Title: Pitavastatin versus vehicle in BRAF-inhibitor-adapted human K029A melanoma cells [1-204 of 817]

K029A melanoma cells were adapted to long-term treatment with the BRAF inhibitor PLX4032 and taken off the drug a week before the experiment. They were then exposed for 24 h to 1 µM pitavastatin or to vehicle. Pitavastatin blocks HMG-CoA reductase, which cuts the supply of sterols and of the isoprenoid lipids that anchor small GTPases such as RABs to membranes.

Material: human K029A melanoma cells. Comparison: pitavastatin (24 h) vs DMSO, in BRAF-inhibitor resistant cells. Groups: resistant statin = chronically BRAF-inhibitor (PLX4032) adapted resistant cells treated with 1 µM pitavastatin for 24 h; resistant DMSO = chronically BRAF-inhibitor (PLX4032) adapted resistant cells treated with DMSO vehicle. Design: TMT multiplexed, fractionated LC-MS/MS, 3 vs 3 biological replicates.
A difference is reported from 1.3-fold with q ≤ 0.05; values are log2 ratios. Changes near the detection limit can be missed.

Of 6609 proteins tested, 428 were higher and 389 lower in “resistant statin” than in “resistant DMSO”.

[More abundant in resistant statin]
Insulin-like growth factor-binding protein 3 (IGFBP3)	+3.4, 3/3 agree
Interleukin-8 (CXCL8)	+3.0, 3/3 agree
Insulin-like growth factor-binding protein 5 (IGFBP5)	+3.0, 3/3 agree
3-hydroxy-3-methylglutaryl-coenzyme A reductase (HMGCR)	+2.9, 3/3 agree
Inhibin beta A chain (INHBA)	+2.9, 3/3 agree
Rho-related GTP-binding protein RhoB (RHOB)	+2.7, 3/3 agree
Tenascin (TNC)	+2.7, 3/3 agree
Alpha-1-antichymotrypsin (SERPINA3)	+2.6, 3/3 agree
Insulin-like growth factor-binding protein 6 (IGFBP6)	+2.6, 3/3 agree
SPARC (SPARC)	+2.5, 3/3 agree
Syndecan-2 (SDC2)	+2.2, 3/3 agree
Neurosecretory protein VGF (VGF)	+2.1, 3/3 agree
Growth-regulated alpha protein (CXCL1)	+2.1, 3/3 agree
Metalloproteinase inhibitor 2 (TIMP2)	+2.1, 3/3 agree
Calsyntenin-1 (CLSTN1)	+2.0, 3/3 agree
Serine protease 23 (PRSS23)	+2.0, 3/3 agree
Syndecan-4 (SDC4)	+2.0, 3/3 agree
Tissue-type plasminogen activator (PLAT)	+1.9, 3/3 agree
72 kDa type IV collagenase (MMP2)	+1.9, 3/3 agree
Ly6/PLAUR domain-containing protein 3 (LYPD3)	+1.9, 3/3 agree
Sushi repeat-containing protein SRPX (SRPX)	+1.8, 3/3 agree
A disintegrin and metalloproteinase with thrombospondin motifs 4 (ADAMTS4)	+1.8, 3/3 agree
Transforming growth factor-beta-induced protein ig-h3 (TGFBI)	+1.7, 3/3 agree
Cystatin-C (CST3)	+1.7, 3/3 agree
Glia-derived nexin (SERPINE2)	+1.7, 3/3 agree
Hyaluronan and proteoglycan link protein 1 (HAPLN1)	+1.6, 3/3 agree
Cell migration-inducing and hyaluronan-binding protein (CEMIP)	+1.6, 3/3 agree
Semaphorin-3B (SEMA3B)	+1.6, 3/3 agree
Amyloid-beta precursor protein (APP)	+1.5, 3/3 agree
Complement C3 (C3)	+1.5, 3/3 agree
Collagen alpha-1(VI) chain (COL6A1)	+1.5, 3/3 agree
Very low-density lipoprotein receptor (VLDLR)	+1.5, 3/3 agree
Laminin subunit alpha-4 (LAMA4)	+1.4, 3/3 agree
Glycogenin-2 (GYG2)	+1.4, 2/2 agree
Lactadherin (MFGE8)	+1.4, 3/3 agree
Amyloid beta precursor like protein 2 (APLP2)	+1.4, 3/3 agree
Galactose mutarotase (GALM)	+1.4, 3/3 agree
Insulin-like growth factor-binding protein 7 (IGFBP7)	+1.3, 3/3 agree
Metalloproteinase inhibitor 3 (TIMP3)	+1.3, 3/3 agree
Disintegrin and metalloproteinase domain-containing protein 19 (ADAM19)	+1.3, 3/3 agree
Tumor necrosis factor receptor superfamily member 1A (TNFRSF1A)	+1.3, 3/3 agree
Semaphorin-3D (SEMA3D)	+1.3, 3/3 agree
Basement membrane-specific heparan sulfate proteoglycan core protein (HSPG2)	+1.3, 3/3 agree
Neuronal membrane glycoprotein M6-b (GPM6B)	+1.3, 3/3 agree
Post-GPI attachment to proteins factor 6 (PGAP6)	+1.3, 3/3 agree
Prosaposin (PSAP)	+1.3, 3/3 agree
Seizure 6-like protein 2 (SEZ6L2)	+1.3, 3/3 agree
Laminin subunit beta-2 (LAMB2)	+1.3, 3/3 agree
Fibronectin (FN1)	+1.3, 3/3 agree
Nidogen-1 (NID1)	+1.2, 3/3 agree
Uncharacterized protein C11orf96 (C11orf96)	+1.2, 3/3 agree
Sulfate transporter (SLC26A2)	+1.2, 3/3 agree
Growth/differentiation factor 15 (GDF15)	+1.2, 3/3 agree
Synaptotagmin-11 (SYT11)	+1.2, 3/3 agree
Receptor-type tyrosine-protein phosphatase eta (PTPRJ)	+1.1, 3/3 agree
Extracellular matrix protein 1 (ECM1)	+1.1, 3/3 agree
Cell adhesion molecule 1 (CADM1)	+1.1, 3/3 agree
Follistatin (FST)	+1.1, 3/3 agree
Tubulin beta-4A chain (TUBB4A)	+1.1, 3/3 agree
Integral membrane protein 2C (ITM2C)	+1.1, 3/3 agree
Protocadherin-1 (PCDH1)	+1.1, 3/3 agree
Progranulin (GRN)	+1.1, 3/3 agree
Nucleolar protein 3 (NOL3)	+1.1, 3/3 agree
Pre-B-cell leukemia transcription factor-interacting protein 1 (PBXIP1)	+1.1, 3/3 agree
Collagen alpha-3(IX) chain (COL9A3)	+1.1, 3/3 agree
Fructosamine-3-kinase (FN3K)	+1.1, 3/3 agree
Homocysteine-responsive endoplasmic reticulum-resident ubiquitin-like domain member 1 protein (HERPUD1)	+1.0, 3/3 agree
DNA polymerase delta subunit 4 (POLD4)	+1.0, 3/3 agree
Protein jagged-1 (JAG1)	+1.0, 3/3 agree
Collagen alpha-2(V) chain (COL5A2)	+1.0, 3/3 agree
Sulfhydryl oxidase 1 (QSOX1)	+1.0, 3/3 agree
Chondroitin sulfate proteoglycan 4 (CSPG4)	+1.0, 3/3 agree
Programmed cell death protein 4 (PDCD4)	+1.0, 3/3 agree
Laminin subunit alpha-5 (LAMA5)	+1.0, 3/3 agree
Dystroglycan 1 (DAG1)	+1.0, 3/3 agree
RNASEK-C17orf49 readthrough (RNASEK-C17orf49)	+1.0, 3/3 agree
Alpha-methylacyl-CoA racemase (AMACR)	+1.0, 3/3 agree
Interleukin-6 receptor subunit beta (IL6ST)	+1.0, 3/3 agree
HLA class II histocompatibility antigen gamma chain (CD74)	+0.9, 3/3 agree
Follistatin-related protein 1 (FSTL1)	+0.9, 3/3 agree
Epsilon-sarcoglycan (SGCE)	+0.9, 3/3 agree
Matrix metalloproteinase-16 (MMP16)	+0.9, 3/3 agree
Protein C10 (C12orf57)	+0.9, 3/3 agree
Junctional adhesion molecule A (F11R)	+0.9, 3/3 agree
Agrin (AGRN)	+0.9, 3/3 agree
Pigment epithelium-derived factor (SERPINF1)	+0.9, 3/3 agree
Eukaryotic translation initiation factor 2-alpha kinase 3 (EIF2AK3)	+0.9, 3/3 agree
Insulin-like growth factor-binding protein 4 (IGFBP4)	+0.9, 3/3 agree
Semaphorin-3C (SEMA3C)	+0.9, 3/3 agree
Receptor tyrosine-protein kinase erbB-3 (ERBB3)	+0.9, 3/3 agree
Histone-lysine N-methyltransferase KMT5B (KMT5B)	+0.9, 3/3 agree
Neutral amino acid transporter A (SLC1A4)	+0.9, 3/3 agree
Galectin-3-binding protein (LGALS3BP)	+0.9, 3/3 agree
Latent-transforming growth factor beta-binding protein 3 (LTBP3)	+0.9, 3/3 agree
Neuropilin-2 (NRP2)	+0.9, 3/3 agree
Carnitine O-acetyltransferase (CRAT)	+0.9, 3/3 agree
Cyclin-dependent kinase inhibitor 1B (CDKN1B)	+0.9, 3/3 agree
Endothelin receptor type B (EDNRB)	+0.9, 3/3 agree
Collagen alpha-1(XIX) chain (COL19A1)	+0.8, 3/3 agree
Disheveled-associated activator of morphogenesis 1 (DAAM1)	+0.8, 3/3 agree
Junction plakoglobin (JUP)	+0.8, 3/3 agree
Prenylated Rab acceptor protein 1 (RABAC1)	+0.8, 3/3 agree

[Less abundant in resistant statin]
Ras-related protein Rab-20 (RAB20)	-1.7, 3/3 agree
Cell division control protein 6 homolog (CDC6)	-1.7, 3/3 agree
PCNA-associated factor (PCLAF)	-1.6, 3/3 agree
Cell division cycle protein 20 homolog (CDC20)	-1.5, 3/3 agree
Ubiquitin-conjugating enzyme E2 C (UBE2C)	-1.4, 3/3 agree
G2/mitotic-specific cyclin-B1 (CCNB1)	-1.4, 3/3 agree
Securin-2 (PTTG2)	-1.4, 3/3 agree
Ribonucleoside-diphosphate reductase subunit M2 (RRM2)	-1.3, 3/3 agree
Transforming acidic coiled-coil-containing protein 3 (TACC3)	-1.3, 3/3 agree
Serine/threonine-protein kinase PLK1 (PLK1)	-1.3, 3/3 agree
Chromosome 20 open reading frame 129 (FAM83D)	-1.3, 3/3 agree
Ubiquitin-conjugating enzyme E2 S (UBE2S)	-1.3, 3/3 agree
Carboxypeptidase A4 (CPA4)	-1.2, 3/3 agree
Apoptosis-enhancing nuclease (AEN)	-1.2, 3/3 agree
Hyaluronan mediated motility receptor (HMMR)	-1.2, 3/3 agree
Metallothionein-2 (MT2A)	-1.2, 3/3 agree
Transcription factor AP-4 (TFAP4)	-1.2, 3/3 agree
Denticleless protein homolog (DTL)	-1.2, 3/3 agree
Claspin (CLSPN)	-1.2, 3/3 agree
Geminin (GMNN)	-1.1, 3/3 agree
RAD51-associated protein 1 (RAD51AP1)	-1.1, 3/3 agree
Importin subunit alpha-1 (KPNA2)	-1.1, 3/3 agree
PRKC apoptosis WT1 regulator protein (PAWR)	-1.1, 3/3 agree
Spindle and kinetochore-associated protein 3 (SKA3)	-1.1, 3/3 agree
Outer kinetochore KNL1 complex subunit ZWINT (ZWINT)	-1.1, 3/3 agree
Protein prenyltransferase alpha subunit repeat-containing protein 1 (PTAR1)	-1.1, 3/3 agree
Aurora kinase A (AURKA)	-1.1, 3/3 agree
Suppressor APC domain-containing protein 2 (SAPCD2)	-1.1, 3/3 agree
Tropomyosin alpha-4 chain (TPM4)	-1.1, 3/3 agree
Kinesin-like protein KIF11 (KIF11)	-1.1, 3/3 agree
Ubiquitin-conjugating enzyme E2 T (UBE2T)	-1.1, 3/3 agree
G2/mitotic-specific cyclin-B2 (CCNB2)	-1.1, 3/3 agree
Dual specificity protein kinase TTK (TTK)	-1.1, 3/3 agree
Small kinetochore-associated protein (KNSTRN)	-1.1, 3/3 agree
S-adenosylmethionine decarboxylase proenzyme (AMD1)	-1.0, 3/3 agree
Disks large-associated protein 5 (DLGAP5)	-1.0, 3/3 agree
Thymidine kinase (TK1)	-1.0, 3/3 agree
DNA-(apurinic or apyrimidinic site) endonuclease 2 (APEX2)	-1.0, 3/3 agree
DNA topoisomerase 2-alpha (TOP2A)	-1.0, 3/3 agree
Cysteine and glycine-rich protein 2 (CSRP2)	-1.0, 3/3 agree
Aurora kinase B (AURKB)	-1.0, 3/3 agree
Lymphocyte antigen 6K (LY6K)	-1.0, 3/3 agree
T-box transcription factor TBX3 (TBX3)	-1.0, 3/3 agree
Kinesin-like protein KIF2C (KIF2C)	-1.0, 3/3 agree
Ras-related protein Rab-13 (RAB13)	-1.0, 3/3 agree
Coiled-coil domain-containing protein 77 (CCDC77)	-1.0, 3/3 agree
Mitotic checkpoint serine/threonine-protein kinase BUB1 beta (BUB1B)	-1.0, 3/3 agree
Mitogen-activated protein kinase kinase kinase 2 (MAP3K2)	-0.9, 3/3 agree
Ubiquitin carboxyl-terminal hydrolase 1 (USP1)	-0.9, 3/3 agree
Abnormal spindle-like microcephaly-associated protein (ASPM)	-0.9, 3/3 agree
E3 ubiquitin-protein ligase UHRF1 (UHRF1)	-0.9, 3/3 agree
Protein SHQ1 homolog (SHQ1)	-0.9, 3/3 agree
SKA complex subunit 1 (SKA1)	-0.9, 3/3 agree
Smoothelin (SMTN)	-0.9, 3/3 agree
Sperm-associated antigen 5 (SPAG5)	-0.9, 3/3 agree
G1/S-specific cyclin-D1 (CCND1)	-0.9, 3/3 agree
Kinesin-like protein KIF20A (KIF20A)	-0.9, 3/3 agree
Spindle assembly abnormal protein 6 homolog (SASS6)	-0.9, 3/3 agree
Mitotic checkpoint serine/threonine-protein kinase BUB1 (BUB1)	-0.9, 3/3 agree
Origin recognition complex subunit 6 (ORC6)	-0.9, 3/3 agree
ORC ubiquitin ligase 1 (OBI1)	-0.9, 3/3 agree
Uracil-DNA glycosylase (UNG)	-0.9, 3/3 agree
Cytoskeleton-associated protein 2 (CKAP2)	-0.9, 3/3 agree
Ras-related protein Rab-12 (RAB12)	-0.9, 3/3 agree
Dual specificity protein phosphatase 6 (DUSP6)	-0.9, 3/3 agree
Exonuclease 1 (EXO1)	-0.9, 3/3 agree
N-acetyltransferase ESCO2 (ESCO2)	-0.9, 3/3 agree
Angiomotin-like protein 2 (AMOTL2)	-0.9, 3/3 agree
Proliferation marker protein Ki-67 (MKI67)	-0.8, 3/3 agree
Separin (ESPL1)	-0.8, 3/3 agree
M-phase inducer phosphatase 3 (CDC25C)	-0.8, 3/3 agree
Transcriptional coactivator YAP1 (YAP1)	-0.8, 3/3 agree
Caspase-2 (CASP2)	-0.8, 3/3 agree
Sororin (CDCA5)	-0.8, 3/3 agree
LIM domain-containing protein ajuba (AJUBA)	-0.8, 3/3 agree
Protein ECT2 (ECT2)	-0.8, 3/3 agree
Anillin (ANLN)	-0.8, 3/3 agree
Spindle and kinetochore-associated protein 2 (SKA2)	-0.8, 3/3 agree
Protein Mis18-alpha (MIS18A)	-0.8, 3/3 agree
DNA repair and recombination protein RAD54-like (RAD54L)	-0.8, 3/3 agree
Serine/threonine-protein kinase Chk1 (CHEK1)	-0.8, 3/3 agree
Spartin (SPART)	-0.8, 3/3 agree
Histone RNA hairpin-binding protein (SLBP)	-0.8, 3/3 agree
mRNA decay activator protein ZFP36L2 (ZFP36L2)	-0.8, 3/3 agree
Mitotic interactor and substrate of PLK1 (MISP)	-0.8, 3/3 agree
Centromere protein U (CENPU)	-0.8, 3/3 agree
Cyclin-dependent kinases regulatory subunit 2 (CKS2)	-0.8, 3/3 agree
Tropomyosin alpha-1 chain (TPM1)	-0.8, 3/3 agree
Maternal embryonic leucine zipper kinase (MELK)	-0.8, 3/3 agree
Serine/threonine-protein kinase LATS1 (LATS1)	-0.8, 3/3 agree
NF-kappa-B inhibitor-interacting Ras-like protein 1 (NKIRAS1)	-0.8, 3/3 agree
Dihydrofolate reductase (DHFR)	-0.8, 3/3 agree
Cdc42 effector protein 2 (CDC42EP2)	-0.8, 3/3 agree
Translation initiation factor eIF2 assembly protein (CDC123)	-0.8, 3/3 agree
Cell division cycle-associated protein 3 (CDCA3)	-0.8, 3/3 agree
E3 ubiquitin-protein ligase RFWD3 (RFWD3)	-0.7, 3/3 agree
Lymphokine-activated killer T-cell-originated protein kinase (PBK)	-0.7, 3/3 agree
Cell division cycle-associated 7-like protein (CDCA7L)	-0.7, 3/3 agree
Ankyrin repeat and SOCS box protein 6 (ASB6)	-0.7, 3/3 agree
DnaJ homolog subfamily C member 15 (DNAJC15)	-0.7, 3/3 agree
2-methoxy-6-polyprenyl-1,4-benzoquinol methylase, mitochondrial (COQ5)	-0.7, 3/3 agree
Transcription termination factor 2 (TTF2)	-0.7, 3/3 agree

Mitotic and DNA-replication proteins fall, including CDC20, CCNB1, PLK1, AURKA, CDC6, RRM2 and UBE2C, which points to a halt in proliferation. Secreted and extracellular-matrix proteins rise, among them IGFBP3, IGFBP5, CXCL8, INHBA, TNC, SPARC and MMP2, alongside the expected feedback increase of HMGCR. Adding geranylgeranyl pyrophosphate largely prevents these changes, linking them to loss of protein geranylgeranylation rather than to cholesterol depletion.